## ppa (Inorganic pyrophosphatase) in Rhizobium favelukesii [W6RFF2]

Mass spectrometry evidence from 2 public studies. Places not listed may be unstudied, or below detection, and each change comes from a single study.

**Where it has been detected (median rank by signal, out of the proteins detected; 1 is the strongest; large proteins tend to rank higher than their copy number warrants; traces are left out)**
* cultured cells	no. 95 of 3300 (1 study)

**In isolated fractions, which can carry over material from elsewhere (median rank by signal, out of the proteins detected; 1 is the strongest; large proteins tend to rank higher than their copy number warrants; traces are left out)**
* cultured cells, cytosol	no. 170 of 1800 (1 study)
* cultured cells, culture medium	no. 170 of 1000 (1 study)